**PTPN2 Tyrosine-protein phosphatase non-receptor type, Gallus gallus**

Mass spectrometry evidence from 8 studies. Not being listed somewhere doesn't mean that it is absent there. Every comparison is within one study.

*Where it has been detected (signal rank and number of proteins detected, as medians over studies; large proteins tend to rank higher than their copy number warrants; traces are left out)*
bursa of Fabricius (Gallus gallus with Reticuloendotheliosis virus) | no. 1200 of 5600 (1 study)
chondrogenic micromass culture | no. 1900 of 5900 (1 study)
DT40 cells | no. 2100 of 5100 (2 studies, 2000 to 2100)
embryonic fibroblasts | no. 1500 of 2300 (1 study)
midbrain | no. 4000 of 5800 (1 study)
brain | no. 4300 of 6300 (1 study)

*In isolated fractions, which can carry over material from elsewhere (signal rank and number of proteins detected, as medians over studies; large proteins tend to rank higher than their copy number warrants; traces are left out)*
DT40 cells, chromatin | no. 1100 of 4200 (1 study)

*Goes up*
chondrogenic micromass cultures from chicken embryonic limb bud chondroprogenitor cells; day 15 vs day 1 of chondrogenic culture: 2.6-fold (n=3)

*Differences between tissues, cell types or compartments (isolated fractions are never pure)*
Gallus gallus embryo cells; migrasomes (collagen) vs cell body: 1.6-fold lower (n=3)
Gallus gallus embryo cells; migrasomes (trypsin) vs cell body: 1.9-fold lower (n=2)